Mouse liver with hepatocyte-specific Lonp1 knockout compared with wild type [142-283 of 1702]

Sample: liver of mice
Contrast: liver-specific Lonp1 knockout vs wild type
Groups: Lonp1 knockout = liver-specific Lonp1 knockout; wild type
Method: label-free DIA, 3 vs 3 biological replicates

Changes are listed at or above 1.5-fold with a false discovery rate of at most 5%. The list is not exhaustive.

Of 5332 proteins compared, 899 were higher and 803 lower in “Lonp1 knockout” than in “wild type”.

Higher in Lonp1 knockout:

| gene | name | fold | consistent replicates |
| --- | --- | --- | --- |
| Sco2 | Protein SCO2 homolog, mitochondrial | 5-fold | 3/3 |
| Eral1 | GTPase Era, mitochondrial | 5-fold | 3/3 |
| Gatb | Glutamyl-tRNA(Gln) amidotransferase subunit B, mitochondrial | 5-fold | 3/3 |
| Noa1 | Nitric oxide-associated protein 1 | 5-fold | 3/3 |
| Abcc4 | ATP-binding cassette sub-family C member 4 | 4.7-fold | 3/3 |
| Coq10b | Coenzyme Q-binding protein COQ10 homolog B, mitochondrial | 4.7-fold | 3/3 |
| Mrpl21 | Large ribosomal subunit protein bL21m | 4.7-fold | 3/3 |
| Ctsl | Procathepsin L | 4.7-fold | 3/3 |
| Dnaja3 | DnaJ homolog subfamily A member 3, mitochondrial | 4.7-fold | 3/3 |
| Mthfd1l | Monofunctional C1-tetrahydrofolate synthase, mitochondrial | 4.7-fold | 3/3 |
| Epdr1 | Mammalian ependymin-related protein 1 | 4.7-fold | 3/3 |
| Nsun4 | 5-cytosine rRNA methyltransferase NSUN4 | 4.7-fold | 3/3 |
| Aldh1l2 | Mitochondrial 10-formyltetrahydrofolate dehydrogenase | 4.6-fold | 3/3 |
| Mrpl27 | Large ribosomal subunit protein bL27m | 4.6-fold | 3/3 |
| Mto1 | 5-taurinomethyluridine-[tRNA] synthase subunit MTO1, mitochondrial | 4.6-fold | 3/3 |
| Htatip2 | Protein HTATIP2 | 4.6-fold | 3/3 |
| Slc25a4 | ADP/ATP translocase 1 | 4.6-fold | 3/3 |
| Crls1 | Cardiolipin synthase (CMP-forming) | 4.6-fold | 3/3 |
| Pnpla2 | Patatin-like phospholipase domain-containing protein 2 | 4.5-fold | 3/3 |
| Diablo | Diablo IAP-binding mitochondrial protein | 4.5-fold | 3/3 |
| Mrm3 | rRNA methyltransferase 3, mitochondrial | 4.5-fold | 3/3 |
| Oat | Ornithine aminotransferase, mitochondrial | 4.5-fold | 3/3 |
| Mrpl14 | Large ribosomal subunit protein uL14m | 4.4-fold | 3/3 |
| Sdhaf4 | Succinate dehydrogenase assembly factor 4, mitochondrial | 4.4-fold | 3/3 |
| Clpx | ATP-dependent clpX-like chaperone, mitochondrial | 4.4-fold | 3/3 |
| Polrmt | DNA-directed RNA polymerase, mitochondrial | 4.4-fold | 3/3 |
| Ngrn | Neugrin | 4.4-fold | 3/3 |
| Gpt2 | Alanine aminotransferase 2 | 4.3-fold | 3/3 |
| Pdpr | Pyruvate dehydrogenase phosphatase regulatory subunit, mitochondrial | 4.3-fold | 3/3 |
| Lias | Lipoyl synthase, mitochondrial | 4.3-fold | 3/3 |
| Twnk | Twinkle mtDNA helicase | 4.3-fold | 3/3 |
| Rpusd4 | Pseudouridylate synthase RPUSD4, mitochondrial | 4.3-fold | 3/3 |
| Pyroxd2 | Pyridine nucleotide-disulfide oxidoreductase domain-containing protein 2 | 4.2-fold | 3/3 |
| Adck1 | AarF domain-containing protein kinase 1 | 4.2-fold | 3/3 |
| Acsl4 | Long-chain-fatty-acid--CoA ligase 4 | 4.2-fold | 3/3 |
| Mtg1 | Mitochondrial ribosome-associated GTPase 1 | 4.2-fold | 3/3 |
| Pfkp | ATP-dependent 6-phosphofructokinase, platelet type | 4.2-fold | 3/3 |
| Apcs | Serum amyloid P-component | 4.2-fold | 3/3 |
| Mrps18b | Small ribosomal subunit protein mS40 | 4.1-fold | 3/3 |
| Mrpl24 | Large ribosomal subunit protein uL24m | 4.1-fold | 3/3 |
| Wipf3 | WAS/WASL-interacting protein family member 3 | 4-fold | 3/3 |
| Mtres1 | Mitochondrial transcription rescue factor 1 | 4-fold | 3/3 |
| Cmss1 | Protein CMSS1 | 3.9-fold | 3/3 |
| Atp6v1g1 | V-type proton ATPase subunit G 1 | 3.9-fold | 3/3 |
| Tmem70 | Transmembrane protein 70, mitochondrial | 3.9-fold | 3/3 |
| Ptcd1 | Pentatricopeptide repeat-containing protein 1, mitochondrial | 3.9-fold | 3/3 |
| Bax | Apoptosis regulator BAX | 3.8-fold | 3/3 |
| Mrpl22 | Large ribosomal subunit protein uL22m | 3.8-fold | 3/3 |
| Fmc1 | Protein FMC1 homolog | 3.8-fold | 3/3 |
| Mrps10 | Small ribosomal subunit protein uS10m | 3.8-fold | 3/3 |
| Gls | Glutaminase kidney isoform, mitochondrial | 3.8-fold | 3/3 |
| Mrpl15 | Large ribosomal subunit protein uL15m | 3.8-fold | 3/3 |
| Ly75 | Lymphocyte antigen 75 | 3.8-fold | 3/3 |
| Chchd6 | MICOS complex subunit Mic25 | 3.7-fold | 3/3 |
| Ngp | Neutrophilic granule protein | 3.7-fold | 3/3 |
| Rpusd3 | Mitochondrial mRNA pseudouridine synthase Rpusd3 | 3.7-fold | 3/3 |
| Nme6 | Nucleoside diphosphate kinase 6 | 3.7-fold | 3/3 |
| Ppm1k | Protein phosphatase Mn(2+)-dependent 1K | 3.7-fold | 3/3 |
| Gtpbp10 | GTP-binding protein 10 | 3.6-fold | 3/3 |
| Uqcc2 | Ubiquinol-cytochrome c reductase complex assembly factor 2 | 3.6-fold | 3/3 |
| Pycr2 | Pyrroline-5-carboxylate reductase 2 | 3.6-fold | 3/3 |
| Pmpcb | Mitochondrial-processing peptidase subunit beta | 3.6-fold | 3/3 |
| Mrps7 | Small ribosomal subunit protein uS7m | 3.6-fold | 3/3 |
| Tes | Testin | 3.6-fold | 3/3 |
| Hspa9 | Stress-70 protein, mitochondrial | 3.6-fold | 3/3 |
| Ap1g2 | AP-1 complex subunit gamma-like 2 | 3.6-fold | 3/3 |
| Brix1 | Ribosome biogenesis protein BRX1 homolog | 3.5-fold | 3/3 |
| Mrpl28 | Large ribosomal subunit protein bL28m | 3.5-fold | 3/3 |
| Polg | DNA polymerase subunit gamma-1 | 3.5-fold | 3/3 |
| Hemk1 | MTRF1L release factor glutamine methyltransferase | 3.5-fold | 3/3 |
| Cln3 | Battenin | 3.5-fold | 3/3 |

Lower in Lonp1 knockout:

| gene | protein name | fold | consistent replicates |
| --- | --- | --- | --- |
| Serpina1d | Alpha-1-antitrypsin 1-4 | 4.5-fold | 3/3 |
| Rarres2 | Retinoic acid receptor responder protein 2 | 4.5-fold | 2/2 |
| Fasn | Fatty acid synthase | 4.5-fold | 3/3 |
| Osbpl10 | Oxysterol-binding protein-related protein 10 | 4.5-fold | 3/3 |
| Ero1b | ERO1-like protein beta | 4.5-fold | 3/3 |
| C5 | Complement C5 | 4.4-fold | 3/3 |
| Ndufs5 | NADH dehydrogenase [ubiquinone] iron-sulfur protein 5 | 4.4-fold | 3/3 |
| Pbld2 | Phenazine biosynthesis-like domain-containing protein 2 | 4.4-fold | 3/3 |
| Ces2a | Pyrethroid hydrolase Ces2a | 4.3-fold | 3/3 |
| Hpgd | 15-hydroxyprostaglandin dehydrogenase [NAD(+)] | 4.3-fold | 3/3 |
| C8b | Complement component C8 beta chain | 4.2-fold | 3/3 |
| Egfr | Epidermal growth factor receptor | 4.2-fold | 3/3 |
| Sult1b1 | Sulfotransferase 1B1 | 4.2-fold | 3/3 |
| Hsd17b2 | Estradiol 17-beta-dehydrogenase 2 | 4.2-fold | 3/3 |
| Dhx58 | ATP-dependent RNA helicase DHX58 | 4.1-fold | 3/3 |
| Tpst1 | Protein-tyrosine sulfotransferase 1 | 4-fold | 2/2 |
| Hnmt | Histamine N-methyltransferase | 4-fold | 3/3 |
| Ces1e | Carboxylesterase 1E | 4-fold | 3/3 |
| Pygl | Glycogen phosphorylase, liver form | 4-fold | 3/3 |
| Fn3k | Fructosamine-3-kinase | 4-fold | 3/3 |
| Slc10a1 | Hepatic sodium/bile acid cotransporter | 3.9-fold | 3/3 |
| Gys2 | Glycogen [starch] synthase, liver | 3.9-fold | 3/3 |
| Ndufv3 | NADH dehydrogenase [ubiquinone] flavoprotein 3, mitochondrial | 3.9-fold | 3/3 |
| Asgr2 | Asialoglycoprotein receptor 2 | 3.8-fold | 3/3 |
| Uroc1 | Urocanate hydratase | 3.7-fold | 3/3 |
| Ca14 | Carbonic anhydrase 14 | 3.7-fold | 3/3 |
| Ugt2b17 | UDP-glucuronosyltransferase 2B17 | 3.6-fold | 3/3 |
| Pdia5 | Protein disulfide-isomerase A5 | 3.6-fold | 3/3 |
| Met | Hepatocyte growth factor receptor | 3.6-fold | 3/3 |
| Pls3 | Plastin-3 | 3.6-fold | 3/3 |
| Khk | Ketohexokinase | 3.6-fold | 3/3 |
| Cyp2c29 | Cytochrome P450 2C29 | 3.6-fold | 3/3 |
| S100a13 | Protein S100-A13 | 3.5-fold | 3/3 |
| Ndufb8 | NADH dehydrogenase [ubiquinone] 1 beta subcomplex subunit 8, mitochondrial | 3.5-fold | 3/3 |
| Acacb | Acetyl-CoA carboxylase 2 | 3.5-fold | 3/3 |
| Mme | Neprilysin | 3.5-fold | 3/3 |
| Slc27a5 | Long-chain fatty acid transport protein 5 | 3.5-fold | 3/3 |
| Hacl1 | 2-hydroxyacyl-CoA lyase 1 | 3.4-fold | 3/3 |
| Hspa1b/Hspa1a | Heat shock 70 kDa protein 1B | 3.4-fold | 3/3 |
| Hrg | Histidine-rich glycoprotein | 3.4-fold | 3/3 |
| Coch | Cochlin | 3.4-fold | 2/2 |
| Hal | Histidine ammonia-lyase | 3.4-fold | 3/3 |
| Cyp2u1 | Cytochrome P450 2U1 | 3.4-fold | 2/2 |
| Sec14l4 | SEC14-like protein 4 | 3.4-fold | 3/3 |
| Ndufb7 | NADH dehydrogenase [ubiquinone] 1 beta subcomplex subunit 7 | 3.4-fold | 3/3 |
| Tmem254 | Transmembrane protein 254 | 3.4-fold | 3/3 |
| Ttc36 | Tetratricopeptide repeat protein 36 | 3.4-fold | 3/3 |
| Sec14l2 | SEC14-like protein 2 | 3.4-fold | 3/3 |
| Ndufc2 | NADH dehydrogenase [ubiquinone] 1 subunit C2 | 3.4-fold | 3/3 |
| Tmem30a | Cell cycle control protein 50A | 3.4-fold | 3/3 |
| Ugt1a9 | UDP-glucuronosyltransferase 1A9 | 3.3-fold | 3/3 |
| Apom | Apolipoprotein M | 3.3-fold | 3/3 |
| Sugct | Succinyl-CoA:glutarate CoA-transferase | 3.3-fold | 3/3 |
| Cyp2d9 | Cytochrome P450 2D9 | 3.3-fold | 3/3 |
| Acaa1b | 3-ketoacyl-CoA thiolase B, peroxisomal | 3.3-fold | 3/3 |
| Lipa | Lysosomal acid lipase/cholesteryl ester hydrolase | 3.3-fold | 3/3 |
| Akr1c6 | Estradiol 17 beta-dehydrogenase 5 | 3.3-fold | 3/3 |
| Crp | C-reactive protein | 3.3-fold | 3/3 |
| Baat | Bile acid-CoA:amino acid N-acyltransferase | 3.3-fold | 3/3 |
| Gbe1 | 1,4-alpha-glucan-branching enzyme | 3.3-fold | 3/3 |
| Il1rap | Interleukin-1 receptor accessory protein | 3.2-fold | 3/3 |
| Itih1 | Inter-alpha-trypsin inhibitor heavy chain H1 | 3.2-fold | 3/3 |
| Ndufa8 | NADH dehydrogenase [ubiquinone] 1 alpha subcomplex subunit 8 | 3.2-fold | 3/3 |
| Gsta3 | Glutathione S-transferase A3 | 3.2-fold | 3/3 |
| Gas2 | Growth arrest-specific protein 2 | 3.2-fold | 3/3 |
| Tcea3 | Transcription elongation factor A protein 3 | 3.2-fold | 2/2 |
| Pdcd4 | Programmed cell death protein 4 | 3.2-fold | 3/3 |
| Cyp2d10 | Cytochrome P450 2D10 | 3.2-fold | 3/3 |
| Rtp3 | Receptor-transporting protein 3 | 3.2-fold | 2/2 |
| Plg | Plasminogen | 3.2-fold | 3/3 |
| Pklr | Pyruvate kinase PKLR | 3.2-fold | 3/3 |